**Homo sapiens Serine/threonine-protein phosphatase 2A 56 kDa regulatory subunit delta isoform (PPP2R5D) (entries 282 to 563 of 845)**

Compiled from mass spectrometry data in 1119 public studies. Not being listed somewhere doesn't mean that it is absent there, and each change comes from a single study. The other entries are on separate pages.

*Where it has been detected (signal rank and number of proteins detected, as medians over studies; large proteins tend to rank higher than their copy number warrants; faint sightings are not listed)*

• kidney endothelial cells [no. 2100 of 8500 (1 study)]
• AC16 cells (Homo sapiens with Severe acute respiratory syndrome coronavirus 2) [no. 1500 of 4400 (1 study)]
• T cells [no. 1500 of 4000 (7 studies, 1300 to 2600)]
• skin fibroblasts [no. 1500 of 4300 (8 studies, middle half 1300 to 1900)]
• RERF-LC-KJ cells [no. 1300 of 3300 (1 study)]
• SW620 cells [no. 1900 of 6700 (4 studies, 1600 to 2000)]
• SK-N-BE(2)-C cells [no. 1600 of 4700 (1 study)]
• N/TERT keratinocytes [no. 1600 of 4700 (1 study)]
• H460 cells [no. 1900 of 6500 (1 study)]
• ES-2 cells [no. 1600 of 4800 (1 study)]
• neuroblastoma cells [no. 1400 of 3800 (1 study)]
• iPSC-derived cardiomyocytes [no. 1800 of 6000 (7 studies, 1300 to 2600)]
• retinal pigment epithelium [no. 2000 of 7100 (1 study)]
• MD55A3 cells [no. 2100 of 7700 (1 study)]
• carotid atherosclerotic plaque [no. 1600 of 4400 (1 study)]
• trophoblast stem cells [no. 1700 of 5200 (2 studies, 1500 to 1900)]
• RKO cells [no. 1800 of 5600 (8 studies, middle half 1700 to 1800)]
• blood outgrowth endothelial cells [no. 2200 of 8300 (1 study)]
• iPSC-derived podocytes [no. 1400 of 3400 (1 study)]
• MNT-1 cells [no. 1800 of 5800 (2 studies, 1600 to 2000)]
• bone marrow mesenchymal progenitor cells [no. 1400 of 3500 (1 study)]
• KG-1 cells [no. 1900 of 6000 (1 study)]
• HaCaT cells [no. 1800 of 5800 (5 studies, 1700 to 2400)]
• 22Rv1 cells [no. 1800 of 5600 (6 studies, 1600 to 2700)]
• THP-1 cells [no. 1700 of 4800 (16 studies, middle half 1300 to 1800)]
• induced regulatory T cells [no. 1400 of 3500 (1 study)]
• K562 cells [no. 1900 of 5900 (23 studies, middle half 1500 to 2200)]
• MKN45 cells [no. 1200 of 2400 (1 study)]
• HFF-1 cells (Homo sapiens with Monkeypox virus) [no. 1300 of 3000 (1 study)]
• EGI-1 cells [no. 1800 of 5800 (1 study)]
• meibomian gland carcinoma cells [no. 1500 of 3800 (1 study)]
• Mono-Mac-6 cells [no. 1900 of 6000 (1 study)]
• IMR-32 cells [no. 1400 of 3200 (1 study)]
• HEK293T cells [no. 1800 of 5600 (40 studies, middle half 1400 to 2200)]
• NCI-H23 cells [no. 1900 of 6100 (2 studies, 1400 to 2400)]
• kidney tubulointerstitium [no. 2000 of 6800 (1 study)]
• HK-2 cells (Homo sapiens with Severe acute respiratory syndrome coronavirus 2) [no. 1600 of 4300 (1 study)]
• KGN cells [no. 1600 of 4100 (3 studies, 1500 to 1900)]
• RCC4 cells [no. 2000 of 6300 (1 study)]
• LNCaP cells [no. 1900 of 6300 (5 studies, 790 to 3000)]
• SK-N-BE(2) cells (Homo sapiens with Human alphaherpesvirus 3) [no. 1800 of 5600 (1 study)]
• KM12 cells [no. 1800 of 5500 (2 studies, 1500 to 2100)]
• Ramos cells [no. 1600 of 4500 (5 studies, 840 to 2600)]
• HepG2 cells [no. 1900 of 6200 (19 studies, middle half 1700 to 2200)]
• jejunal enterocytes [no. 1900 of 6200 (1 study)]
• blood platelets [no. 1600 of 4100 (1 study)]
• bone marrow stromal stem cells [no. 1500 of 3700 (1 study)]
• HFE145 cells [no. 1200 of 2400 (1 study)]
• pluripotent stem cells [no. 1900 of 5600 (1 study)]
• dermal lymphatic endothelial cells [no. 1700 of 4600 (1 study)]
• RD cells [no. 2200 of 7700 (2 studies, 2100 to 2200)]
• cardiac fibroblasts [no. 1400 of 3200 (2 studies, 1200 to 1600)]
• HFFF-TERT fibroblasts (Homo sapiens with Human betaherpesvirus 5) [no. 2100 of 7000 (2 studies, 1800 to 2400)]
• dermal fibroblasts [no. 1900 of 5700 (8 studies, middle half 1800 to 2100)]
• oral squamous cell carcinoma [no. 1700 of 4600 (1 study)]
• naive T cells [no. 1800 of 5400 (1 study)]
• lung [no. 1900 of 5800 (5 studies, 1600 to 3200)]
• HCT116 cells [no. 1900 of 5700 (28 studies, middle half 1600 to 2200)]
• ME-1 cells [no. 1900 of 5800 (1 study)]
• jejunal mucosa [no. 2000 of 6400 (1 study)]
• 1321N1 cells [no. 2600 of 11000 (1 study)]
• A549 cells [no. 2000 of 6500 (24 studies, middle half 1500 to 2400)]
• SCC61 cells [no. 1400 of 3300 (1 study)]
• A549 cells (Homo sapiens with Influenza A virus) [no. 2100 of 7100 (4 studies, 1800 to 3400)]
• NB1 cells [no. 2300 of 8300 (2 studies, 2100 to 2500)]
• MEG-01 cells [no. 2200 of 7300 (2 studies, 1500 to 2800)]
• iPSC-derived astrocytes [no. 2100 of 6900 (3 studies, 1000 to 4400)]
• bone marrow mesenchymal stromal cells [no. 1800 of 4800 (2 studies, 1300 to 2200)]
• diffuse intrinsic pontine glioma cells [no. 1300 of 2600 (1 study)]
• A549 cells (Homo sapiens with Severe acute respiratory syndrome coronavirus 2) [no. 1600 of 4100 (4 studies, 1400 to 1900)]
• 293T cells (Homo sapiens with Severe acute respiratory syndrome coronavirus 2) [no. 2200 of 7600 (1 study)]
• OCI-AML2 cells [no. 1800 of 5200 (2 studies, 1700 to 2000)]
• intestinal epithelial cell monolayers [no. 1900 of 5500 (1 study)]
• HaCaT cells (Homo sapiens with Human alphaherpesvirus 1) [no. 1900 of 5800 (1 study)]
• fibroblasts (Homo sapiens with human cytomegalovirus) [no. 2100 of 6600 (1 study)]
• amygdala [no. 1100 of 1700 (1 study)]
• prostate cancer organoids [no. 2100 of 7100 (1 study)]
• BT40 cells [no. 1700 of 4600 (1 study)]
• sperm [no. 1600 of 4000 (7 studies, 970 to 2500)]
• metastatic pancreatic ductal adenocarcinoma tumor [no. 2100 of 7000 (1 study)]
• NCI-H1975 cells [no. 1900 of 5500 (2 studies, 1700 to 2100)]
• MOLM-13 cells [no. 2000 of 5800 (3 studies, 1200 to 3100)]
• JSQ-3 cells [no. 1500 of 3300 (1 study)]
• hESC-derived organoids [no. 2200 of 7200 (1 study)]
• MOLT-16 cells [no. 1500 of 3400 (1 study)]
• MCF10A cells [no. 2000 of 6300 (7 studies, 1800 to 4200)]
• NCI-H292 cells [no. 2000 of 6000 (1 study)]
• A2780 cells [no. 2200 of 7300 (3 studies, 1600 to 3200)]
• carotid artery [no. 1200 of 2200 (1 study)]
• hCMEC/D3 cells [no. 1900 of 5500 (2 studies, 1000 to 2800)]
• NIH:OVCAR-3 cells [no. 1800 of 4900 (1 study)]
• adrenal gland [no. 2000 of 6300 (3 studies, 1800 to 2500)]
• T2 cells [no. 1800 of 4700 (1 study)]
• Kasumi-1 cells [no. 1900 of 5200 (2 studies, 1800 to 2000)]
• brainstem [no. 1600 of 4000 (1 study)]
• umbilical vein endothelial cells [no. 1900 of 5600 (4 studies, 1800 to 3000)]
• MelJuSo cells [no. 1800 of 5000 (2 studies, 1500 to 2200)]
• dorsolateral prefrontal cortex [no. 1400 of 2800 (1 study)]
• thoracic aorta [no. 2100 of 6800 (1 study)]
• HSB-2 cells [no. 1500 of 3300 (1 study)]
• UM-UC-3 cells [no. 1900 of 5200 (1 study)]
• myoblasts [no. 1400 of 2700 (2 studies, 1100 to 1600)]
• SGBS preadipocytes [no. 1300 of 2600 (1 study)]
• Burkitt lymphoma tumor [no. 1800 of 4900 (1 study)]
• MV4-11 cells [no. 2100 of 6300 (6 studies, 1600 to 2700)]
• Expi293F cells [no. 1500 of 3400 (1 study)]
• HUVEC [no. 2100 of 6500 (5 studies, 980 to 2400)]
• Hep3B2.1-7 cells [no. 2100 of 6600 (1 study)]
• ovarian tumor [no. 2300 of 7300 (3 studies, 1800 to 2400)]
• cardiac endothelial cells [no. 2400 of 8400 (1 study)]
• OCI-AML5 cells [no. 2000 of 5900 (1 study)]
• pancreatic cancer cell lines [no. 1600 of 3500 (1 study)]
• NBL-S cells [no. 1700 of 3900 (1 study)]
• patient-derived tumoroids [no. 2200 of 6600 (1 study)]
• glioblastoma tumor [no. 1500 of 3100 (1 study)]
• KG-1a cells [no. 2100 of 6000 (1 study)]
• bone marrow reticulocytes [no. 1100 of 1700 (1 study)]
• OE33 cells [no. 1800 of 4600 (2 studies, 1500 to 2100)]
• PL-21 cells [no. 2000 of 5700 (1 study)]
• SUM159PT cells [no. 2000 of 5600 (5 studies, 1400 to 2400)]
• olfactory neuroepithelial cells [no. 1400 of 2900 (1 study)]
• Tig120 fibroblasts [no. 1600 of 3500 (1 study)]
• midbrain organoids [no. 1800 of 4400 (2 studies, 1500 to 2000)]
• C1R cells [no. 1300 of 2200 (1 study)]
• CHP-212 cells [no. 1200 of 1900 (1 study)]
• colon goblet cells [no. 2200 of 6800 (1 study)]
• HPNE cells [no. 1900 of 4900 (1 study)]
• cerebellum [no. 1600 of 3700 (5 studies, 720 to 2200)]
• ALL-SIL cells [no. 1500 of 3300 (1 study)]
• mesenchymal stem cells [no. 2100 of 6300 (3 studies, 1700 to 3000)]
• iPSC-derived cardioids [no. 1800 of 4600 (1 study)]
• regulatory T cells [no. 1500 of 3100 (1 study)]
• Caco-2 cells [no. 1800 of 4500 (7 studies, 320 to 3100)]
• tumor pericytes [no. 2000 of 5600 (1 study)]
• induced hepatocytes [no. 2100 of 5900 (1 study)]
• WPMY-1 cells [no. 1500 of 3100 (1 study)]
• HMEC-1 cells [no. 1600 of 3300 (1 study)]
• infrarenal aorta [no. 1300 of 2300 (1 study)]
• LOUCY cells [no. 1700 of 3600 (1 study)]
• RPE1 cells [no. 1900 of 4600 (3 studies, 1800 to 2100)]
• mammary xenograft tumor (Homo sapiens with Mus musculus) [no. 2500 of 8100 (1 study)]
• embryoid bodies [no. 2300 of 7200 (1 study)]
• MM.1S cells [no. 2100 of 5900 (7 studies, 1900 to 3600)]
• PeTa cells [no. 1700 of 3700 (1 study)]
• C3A cells [no. 1600 of 3400 (1 study)]
• ML-2 cells [no. 2100 of 5800 (1 study)]
• patient-derived glioblastoma cells [no. 1800 of 4100 (1 study)]
• DLD-1 cells [no. 2100 of 5600 (6 studies, 1300 to 2600)]
• SD-1 cells [no. 2100 of 5700 (1 study)]
• HEK293A cells [no. 1800 of 4400 (1 study)]
• PANC-1 and stellate cell co-culture [no. 1300 of 2000 (1 study)]
• PLB-985 cells [no. 2100 of 5900 (1 study)]
• KYSE-270 cells [no. 2500 of 8300 (1 study)]
• BT-474 cells [no. 2100 of 5800 (4 studies, 1000 to 2500)]
• dental pulp stem cells [no. 1800 of 4400 (1 study)]
• Calu-3 cells [no. 2400 of 7400 (2 studies, 1600 to 3200)]
• keratinocytes [no. 1800 of 4100 (6 studies, 1300 to 2300)]
• HMC3 cells [no. 2500 of 8100 (2 studies, 1200 to 3800)]
• monocyte-derived macrophages [no. 2100 of 5700 (6 studies, 2000 to 4000)]
• skeletal muscle myotubes [no. 1600 of 3400 (2 studies, 1100 to 2200)]
• ovarian carcinoma [no. 1900 of 4400 (1 study)]
• T47D cells [no. 1800 of 4300 (8 studies, middle half 1200 to 1900)]
• DKFZ-BT66 cells [no. 2100 of 5700 (1 study)]
• kidney organoids [no. 1800 of 3800 (2 studies, 1500 to 2000)]
• HFFF2 cells [no. 2300 of 6700 (1 study)]
• skeletal muscle [no. 1700 of 3700 (4 studies, 1500 to 2100)]
• colon cancer cells [no. 2200 of 6100 (1 study)]
• granulosa cells [no. 1900 of 4600 (3 studies, 1800 to 2500)]
• SU.86.86 cells [no. 2500 of 7900 (1 study)]
• 293T cells [no. 2100 of 5400 (2 studies, 1900 to 2300)]
• myoblasts (Homo sapiens with Zika virus) [no. 1600 of 3300 (1 study)]
• SiHa cells (Homo sapiens with Human papillomavirus type 16) [no. 1800 of 3900 (1 study)]
• left ventricle [no. 2000 of 5000 (5 studies, 1500 to 2600)]
• bladder cancer cell lines [no. 2000 of 4900 (1 study)]
• jejunal enteroids [no. 2400 of 6700 (1 study)]
• H4 cells [no. 2100 of 5100 (1 study)]
• olfactory bulb [no. 1600 of 3000 (2 studies)]
• HFF-1 cells (Homo sapiens with Human betaherpesvirus 5) [no. 2100 of 5100 (1 study)]
• LGG275 astrocytoma cells [no. 2100 of 5300 (1 study)]
• A375 cells [no. 2200 of 5900 (12 studies, middle half 2000 to 2500)]
• cardiac microtissue [no. 1700 of 3300 (1 study)]
• BE(2)-C cells [no. 2200 of 5400 (2 studies, 2100 to 2200)]
• pancreatic neuroendocrine neoplasm [no. 2400 of 7000 (1 study)]
• CD34+ hematopoietic stem/progenitor cells [no. 2400 of 7000 (1 study)]
• HSMM-C3 cells [no. 1900 of 4100 (1 study)]
• LP-1 cells [no. 2600 of 8100 (1 study)]
• coronary artery endothelial cells [no. 1800 of 3900 (2 studies, 1500 to 2100)]
• conventional CD4+ T cells [no. 1600 of 3000 (1 study)]
• hepatic stellate cells [no. 2400 of 6400 (1 study)]
• high-grade glioma [no. 2000 of 4600 (1 study)]
• podocytes [no. 1500 of 2700 (2 studies, 1300 to 1700)]
• trigeminal ganglion [no. 1400 of 2300 (1 study)]
• iPSC-derived cardiomyocyte differentiation culture [no. 1900 of 4400 (1 study)]
• 2102Ep cells [no. 1700 of 3200 (1 study)]
• NCI-H1568 cells [no. 2500 of 7200 (1 study)]
• skin [no. 2000 of 4700 (5 studies, 1000 to 2900)]
• mesangial cells [no. 2500 of 6800 (1 study)]
• HT-1080 cells [no. 2400 of 6600 (4 studies, 2200 to 2700)]
• CD4+CCR6+ T cells [no. 2100 of 5000 (1 study)]
• iPSC-derived midbrain progenitor cells [no. 2400 of 6700 (1 study)]
• SKM-1 cells [no. 2300 of 6000 (1 study)]
• BLM cells [no. 2600 of 7700 (1 study)]
• brainstem organoids [no. 1600 of 3000 (1 study)]
• MDA-MB-231-LM2 cells [no. 2200 of 5600 (1 study)]
• HCCLM3 cells [no. 2300 of 5800 (1 study)]
• femoral artery [no. 1800 of 3600 (1 study)]
• SUIT-2 cells [no. 1500 of 2500 (1 study)]
• OCI-AML3 cells [no. 2000 of 4300 (3 studies, 1400 to 2100)]
• H1688 cells [no. 1400 of 2200 (1 study)]
• SET-2 cells [no. 2300 of 5900 (1 study)]
• colon organoids [no. 2200 of 5400 (2 studies)]
• CD8+ T cells [no. 1500 of 2600 (3 studies, 1300 to 1600)]
• peripheral blood leukemia cells [no. 2300 of 5600 (3 studies, 2300 to 2900)]
• teratoma [no. 1800 of 3400 (1 study)]
• right atrium [no. 2200 of 5200 (2 studies, 2000 to 2400)]
• adipocytes [no. 1900 of 3700 (2 studies, 1300 to 2400)]
• RPMI-8226 cells [no. 2400 of 6200 (2 studies, 2300 to 2500)]
• SK-N-SH cells (Homo sapiens with Severe acute respiratory syndrome coronavirus 2) [no. 2100 of 4600 (1 study)]
• Huh1 cells [no. 2300 of 5900 (2 studies, 2300 to 2400)]
• iPSC-derived macrophages [no. 2200 of 5300 (3 studies, 2000 to 2400)]
• aortic smooth muscle cells [no. 2200 of 5300 (1 study)]
• myocardium [no. 2400 of 6000 (1 study)]
• 2-cell embryo [no. 2400 of 6100 (1 study)]
• AML blasts [no. 2300 of 5800 (2 studies, 1700 to 2900)]
• breast [no. 2500 of 6600 (2 studies, 1900 to 3100)]
• lung tumor [no. 2100 of 4700 (5 studies, 1800 to 4600)]
• iPSC-derived microglia [no. 2500 of 6700 (2 studies, 1600 to 3400)]
• OV81.2 cells [no. 2600 of 7200 (1 study)]
• SW48 cells [no. 1800 of 3400 (1 study)]
• breast tumor [no. 2000 of 4100 (5 studies, 1700 to 3100)]
• SK-MEL-147 cells [no. 2800 of 8000 (1 study)]
• low-grade serous ovarian cancer cells [no. 1800 of 3400 (1 study)]
• soleus muscle [no. 2100 of 4700 (2 studies, 1500 to 2700)]
• HEL92.1.7 cells [no. 2400 of 5800 (1 study)]
• NB4 cells [no. 2200 of 4900 (2 studies, 1900 to 2500)]
• SIG-M5 cells [no. 2400 of 5800 (1 study)]
• trophectoderm stem cells [no. 1700 of 3000 (1 study)]
• mitral valve [no. 1700 of 3000 (1 study)]
• CD4+ CAR-T cells [no. 2200 of 5100 (1 study)]
• colorectal tumor [no. 2200 of 5100 (4 studies, 1300 to 3000)]
• HepAD38 cells [no. 2100 of 4400 (1 study)]
• brown adipocytes [no. 1700 of 3100 (1 study)]
• germinal vesicle oocytes [no. 2400 of 6000 (1 study)]
• neural stem cell spheroids [no. 1600 of 2600 (1 study)]
• microglia [no. 2700 of 7200 (1 study)]
• medulla oblongata [no. 1700 of 2900 (1 study)]
• mature monocyte-derived dendritic cells (Homo sapiens with human herpesvirus 2) [no. 2000 of 3800 (1 study)]
• right ventricle myocardium [no. 1600 of 2600 (1 study)]
• foreskin fibroblasts [no. 1800 of 3000 (3 studies, 1400 to 2500)]
• pancreatic tumor [no. 2900 of 8200 (2 studies, 2000 to 3800)]
• urothelial tumor cells [no. 2000 of 3700 (1 study)]
• left ventricle myocardium [no. 1700 of 2700 (1 study)]
• urinary bladder [no. 2200 of 4600 (1 study)]
• transplanted colon organoids [no. 2200 of 4700 (1 study)]
• A1847 cells [no. 2100 of 4400 (1 study)]
• LM3 cells [no. 2400 of 5300 (1 study)]
• melanoma [no. 2800 of 7300 (3 studies, 2000 to 2900)]
• endothelial colony forming cells [no. 3000 of 8300 (1 study)]
• PSN1 cells [no. 3100 of 8900 (1 study)]
• coronary artery smooth muscle cells [no. 2000 of 3800 (1 study)]
• colon mucosa [no. 2000 of 3700 (4 studies, 1800 to 2300)]
• THP-1 cells (Homo sapiens with Mycobacterium marinum) [no. 1800 of 3100 (1 study)]
• RPTEC/TERT1 cells [no. 1900 of 3300 (2 studies, 1400 to 2400)]
• A549-ACE2 cells [no. 2500 of 5700 (3 studies, 1900 to 2900)]
• pancreatic duct-like organoids [no. 2400 of 5200 (2 studies, 2200 to 2600)]
• LNCaP AI cells [no. 2700 of 6700 (1 study)]
• Caco-2 cells (Homo sapiens with Severe acute respiratory syndrome coronavirus 2) [no. 2400 of 5100 (4 studies, 1100 to 2800)]
• left atrium [no. 2400 of 5300 (1 study)]
• mature monocyte-derived dendritic cells (Homo sapiens with human herpesvirus 1) [no. 2000 of 3800 (1 study)]
• platelets [no. 2000 of 3500 (3 studies, 1900 to 2000)]
• A549 cells (Homo sapiens with Human adenovirus C serotype 5) [no. 2500 of 5600 (1 study)]
• monocyte-derived mature dendritic cells (Homo sapiens with Human alphaherpesvirus 1) [no. 2100 of 3900 (1 study)]
• occipital cortex [no. 2100 of 3800 (1 study)]
• SK-BR-3 cells [no. 2500 of 5700 (2 studies, 2300 to 2800)]
• SW1463 cells [no. 3100 of 8600 (1 study)]
• ileum [no. 2000 of 3500 (1 study)]
• monocyte-derived mature dendritic cells [no. 2100 of 3900 (1 study)]
• ABC-1 cells [no. 1900 of 3300 (1 study)]
• HepaRG cells [no. 1700 of 2400 (1 study)]
• meninges [no. 1900 of 3100 (1 study)]
• internal thoracic artery endothelial cells [no. 1900 of 3000 (1 study)]
• HPDE cells [no. 1700 of 2500 (1 study)]